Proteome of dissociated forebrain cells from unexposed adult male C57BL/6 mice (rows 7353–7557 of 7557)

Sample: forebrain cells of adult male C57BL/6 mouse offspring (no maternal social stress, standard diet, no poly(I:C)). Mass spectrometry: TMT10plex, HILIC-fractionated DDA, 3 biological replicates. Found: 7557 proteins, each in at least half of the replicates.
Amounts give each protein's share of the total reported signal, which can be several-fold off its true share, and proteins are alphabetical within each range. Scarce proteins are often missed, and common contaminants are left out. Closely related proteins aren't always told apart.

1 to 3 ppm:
* Tyrosine-protein kinase ABL1 (Abl1)
* Arf-GAP with coiled-coil, ANK repeat and PH domain-containing protein (Acap3)
* Pituitary adenylate cyclase-activating polypeptide type I receptor (Adcyap1r1)
* Cytosolic carboxypeptidase 1 (Agtpbp1)
* Apoptosis-resistant E3 ubiquitin protein ligase 1 (Arel1)
* Rho GTPase activating protein 42 (Arhgap42)
* Rho guanine nucleotide exchange factor 19 (Arhgef19)
* Rho guanine nucleotide exchange factor 28 (Arhgef28)
* Atrophin-1 (Atn1)
* BRD4-interacting chromatin-remodeling complex-associated protein (Bicra)
* Tyrosine-protein kinase BTK (Btk)
* Complement C1q tumor necrosis factor-related protein 4 (C1qtnf4)
* Complement C4-B (C4b)
* Calpain-7 (Capn7)
* Caspase recruitment domain family, member 6 (Card6)
* Coiled-coil domain-containing protein 190 (Ccdc190)
* Coiled-coil domain containing 28A (Ccdc28a)
* Coiled-coil domain-containing protein 9B (Ccdc9b)
* Cilia- and flagella-associated protein 90 (Cfap90)
* Coiled-coil-helix-coiled-coil-helix domain containing 10 (Chchd10)
* Coiled-coil-helix-coiled-coil-helix domain-containing protein 2 (Chchd2)
* Chromodomain-helicase-DNA-binding protein 5 (Chd5)
* Dual specificity protein kinase CLK3 (Clk3)
* Battenin (Cln3)
* CCR4-NOT transcription complex subunit 6-like (Cnot6l)
* Cytochrome c oxidase assembly factor 6 homolog (Coa6)
* Conserved oligomeric Golgi complex subunit 8 (Cog8)
* Collagen triple helix repeat-containing protein 1 (Cthrc1)
* Cytoplasmic tRNA 2-thiolation protein 2 (Ctu2)
* ATP-dependent RNA helicase DDX51 (Ddx51)
* DENN domain-containing protein 1B (Dennd1b)
* Diacylglycerol kinase alpha (Dgka/Lrguk)
* Diacylglycerol kinase gamma (Dgkg)
* EGF-containing fibulin-like extracellular matrix protein 1 (Efemp1)
* Endomucin (Emcn)
* N-acetyltransferase ESCO1 (Esco1)
* Histone-lysine N-methyltransferase EZH1 (Ezh1)
* Uncharacterized protein FAM241A (Fam241a)
* Protein FAM3A (Fam3a)
* FAT atypical cadherin 1 (Fat1)
* FK506-binding protein-like (Fkbpl)
* Forkhead box protein J3 (Foxj3)
* Forkhead box protein O3 (Foxo3)
* GAS2-like protein 1 (Gas2l1)
* Intron Large complex component GCFC2 (Gcfc2)
* Germ cell-less protein-like 1 (Gmcl1)
* Glutamate receptor interacting protein 2 (Grip2)
* Glutamate-rich WD repeat-containing protein 1 (Grwd1)
* General transcription factor IIH subunit 1 (Gtf2h1)
* Histocompatibility 2, M region locus 3 (H2-M3)
* HAUS augmin-like complex subunit 7 (Haus7)
* E3 ubiquitin-protein ligase HECW1 (Hecw1)
* Interferon-induced transmembrane protein 2 (Ifitm2/Ifitm3)
* DNA-binding protein SMUBP-2 (Ighmbp2)
* IQ motif containing K (Iqck)
* IQ motif and ubiquitin-like domain-containing protein (Iqub)
* Insulin receptor substrate 1 (Irs1)
* Integrin alpha-2 (Itga2)
* Potassium channel subfamily K member 1 (Kcnk1)
* Kelch domain-containing protein 4 (Klhdc4)
* Laminin subunit alpha-3 (Lama3)
* LIM domain-binding protein 1 (Ldb1)
* Serine/threonine-protein kinase LMTK2 (Lmtk2)
* Low-density lipoprotein receptor-related protein 8 (Lrp8)
* Leucine-rich repeat-containing protein 49 (Lrrc49)
* LysM and putative peptidoglycan-binding domain-containing protein 3 (Lysmd3)
* Protein MANBAL (Manbal)
* Microtubule-associated protein 1 light chain 3 beta (Map1lc3b)
* Mitogen-activated protein kinase kinase kinase 3 (Map3k3/Map3k2)
* Microtubule-associated serine/threonine-protein kinase 1 (Mast1)
* Mediator of RNA polymerase II transcription subunit 26 (Med26)
* Methionine aminopeptidase 1D, mitochondrial (Metap1d)
* E3 ubiquitin-protein ligase MIB2 (Mib2)
* Vacuolar fusion protein MON1 homolog B (Mon1b)
* C-type mannose receptor 2 (Mrc2)
* Protein misato homolog 1 (Msto1)
* Mitochondrial ubiquitin ligase activator of NFKB 1 (Mul1)
* Unconventional myosin-IXa (Myo9a)
* NAD kinase (Nadk)
* H/ACA ribonucleoprotein complex non-core subunit NAF1 (Naf1)
* Neogenin (Neo1)
* Carboxyl-terminal PDZ ligand of neuronal nitric oxide synthase protein (Nos1ap)
* Histone-lysine N-methyltransferase NSD2 (Nsd2)
* Non-structural maintenance of chromosomes element 4 (Nsmce4a)
* Netrin-G2 (Ntng2)
* Cancer-related nucleoside-triphosphatase homolog (Ntpcr)
* NACHT and WD repeat domain-containing protein 2 (Nwd2)
* Prolyl 4-hydroxylase subunit alpha-2 (P4ha2)
* Pre-B-cell leukemia transcription factor 1 (Pbx1/Pbx3)
* High affinity cAMP-specific and IBMX-insensitive 3',5'-cyclic phosphodiesterase 8B (Pde8b)
* PHD finger protein 23 (Phf23)
* Peroxisomal sarcosine oxidase (Pipox)
* E3 ubiquitin-protein ligase Praja-1 (Pja1)
* 85/88 kDa calcium-independent phospholipase A2 (Pla2g6)
* 1-phosphatidylinositol 4,5-bisphosphate phosphodiesterase delta-3 (Plcd3)
* Protein-serine O-palmitoleoyltransferase porcupine (Porcn)
* Pancreatic progenitor cell differentiation and proliferation factor (Ppdpf)
* Serine/threonine-protein phosphatase 2B catalytic subunit gamma isoform (Ppp3cc)
* Protein kinase C theta type (Prkcq)
* Proline-rich protein 5-like (Prr5l)
* Prostate tumor-overexpressed gene 1 protein homolog (Ptov1)
* Ran-binding protein 6 (Ranbp6)
* Roquin-1 (Rc3h1)
* Roquin-2 (Rc3h2)
* Ral guanine nucleotide dissociation stimulator-like 1 (Rgl1/Ralgds)
* Rearranged L-myc fusion sequence (Rlf)
* RWD domain-containing protein 4 (Rwdd4)
* Sphingomyelin synthase-related protein 1 (Samd8)
* Protein sidekick-2 (Sdk2)
* Protein transport protein Sec61 subunit gamma (Sec61g)
* Protein SERAC1 (Serac1)
* NAD-dependent protein deacetylase sirtuin-7 (Sirt7)
* Monocarboxylate transporter 5 (Slc16a4)
* Solute carrier family 25 member 16 (Slc25a16)
* Solute carrier family 35 member E1 (Slc35e1)
* Solute carrier family 35 member F1 (Slc35f1)
* Acid sphingomyelinase-like phosphodiesterase 3b (Smpdl3b)
* Inactive C-alpha-formylglycine-generating enzyme 2 (Sumf2)
* Transcription initiation factor TFIID subunit 8 (Taf8)
* TBC1 domain family member 14 (Tbc1d14)
* TOG array regulator of axonemal microtubules protein 2 (Togaram2)
* Tripartite motif-containing protein 14 (Trim14)
* Transient receptor potential cation channel subfamily M member 4 (Trpm4)
* Tetraspanin-7 (Tspan7)
* UPF3 regulator of nonsense transcripts homolog A (Yeast) (Upf3a)
* Ubiquitin carboxyl-terminal hydrolase 36 (Usp36)
* Guanine nucleotide exchange factor VAV2 (Vav2)
* XK-related protein 4 (Xkr4)
* YEATS domain-containing protein 2 (Yeats2)
* Zinc finger B-box domain-containing protein 1 (Zbbx)
* Zinc finger and BTB domain containing 16 (Zbtb16)
* Palmitoyltransferase ZDHHC18 (Zdhhc18)
* Zinc finger FYVE domain-containing protein (Zfyve9)
* Zinc finger protein 474 (Znf474)

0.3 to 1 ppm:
* ATP-binding cassette sub-family C member 5 (Abcc5)
* Adenylate cyclase type 1 (Adcy1)
* Actin filament-associated protein 1 (Afap1)
* AP-4 complex subunit beta-1 (Ap4b1)
* AT-rich interactive domain-containing protein 5B (Arid5b)
* ATP synthase F(0) complex subunit j, mitochondrial (Atp5mj)
* Transcription factor TFIIIB component B'' homolog (Bdp1)
* Complement C1q-like protein 3 (C1ql3/C1ql2)
* Coiled-coil domain-containing protein 13 (Ccdc13)
* Muscarinic acetylcholine receptor M4 (Chrm4)
* Centlein (Cntln)
* Protein crumbs homolog 3 (Crb3)
* CXXC-type zinc finger protein 5 (Cxxc5)
* D-aspartate oxidase (Ddo)
* Putative pre-mRNA-splicing factor ATP-dependent RNA helicase DHX32 (Dhx32)
* Probable E3 ubiquitin-protein ligase DTX3 (Dtx3)
* eIF-2-alpha kinase GCN2 (Eif2ak4)
* Protein FAM219B (Fam219b)
* GON-4-like protein (Gon4l)
* Little elongation complex subunit 1 (Ice1)
* Immunoglobulin superfamily containing leucine-rich repeat protein 2 (Islr2)
* Inositol-trisphosphate 3-kinase C (Itpkc)
* Transcription factor JunB (Junb)
* Histone acetyltransferase KAT6B (Kat6b)
* Ligand dependent nuclear receptor corepressor (Lcor)
* MOB-like protein phocein (Mob4)
* Male-specific lethal 1 homolog (Msl1)
* Microtubule-associated tumor suppressor candidate 2 homolog (Mtus2)
* N-terminal amino-acid N(alpha)-acetyltransferase NatA (Naa12)
* Glutamine-dependent NAD(+) synthetase (Nadsyn1)
* Neuron navigator 3 (Nav3)
* Otoferlin (Otof)
* OTU domain-containing protein 1 (Otud1)
* Protocadherin alpha-7 (Pcdha7)
* PiggyBac transposable element-derived protein 5 (Pgbd5)
* Protein phosphatase 1 regulatory subunit 16A (Ppp1r16a)
* Ras-related protein Rab-11A (Rab11a)
* Retinoic acid-induced protein 1 (Rai1)
* ATP-dependent DNA helicase Q5 (Recql5)
* RELT-like protein 2 (Rell2)
* Regulating synaptic membrane exocytosis protein 3 (Rims3)
* E3 ubiquitin-protein ligase RNF6 (Rnf6)
* Radial spoke head 14 homolog (Rsph14)
* S100P-binding protein (S100pbp)
* SANT and BTB domain regulator of class switch recombination (Sanbr)
* Scavenger receptor class F member 1 (Scarf1)
* Solute carrier family 35 member G2 (Slc35g2)
* Sorting nexin-21 (Snx21)
* TatD DNase domain containing 2 (Tatdn2)
* TBC1 domain family member 12 (Tbc1d12)
* CST complex subunit TEN1 (Ten1)
* E3 ubiquitin-protein ligase TTC3 (Ttc3)
* Transcription termination factor 1 (Ttf1)
* Thioredoxin domain-containing protein 16 (Txndc16)
* S-adenosyl-L-methionine-dependent tRNA 4-demethylwyosine synthase TYW1 (Tyw1)
* UBX domain-containing protein 11 (Ubxn11)
* Zinc finger and BTB domain-containing protein 17 (Zbtb17)
* Zinc finger, C3H1-type containing (Zfc3h1)
* Protrudin (Zfyve27)

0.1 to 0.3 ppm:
* Activating signal cointegrator 1 complex subunit 2 (Ascc2)
* FYVE, RhoGEF and PH domain-containing protein 3 (Fgd3)
* Fibroblast growth factor receptor substrate 2 (Frs2)
* Mediator of RNA polymerase II transcription subunit 13 (Med13)
* Nuclear prelamin A recognition factor (Narf)
* DNA-directed RNA polymerase I subunit RPA1 (Polr1a)
* Protein phosphatase 1 regulatory subunit 14C (Ppp1r14c)
* Sterol regulatory element-binding protein 1 (Srebf1)
* Tubulinyl-Tyr carboxypeptidase 1 (Vash1)
* Xylosyltransferase 1 (Xylt1)
* Zinc finger and BTB domain-containing protein 1 (Zbtb1)
* Zinc finger protein 536 (Znf536)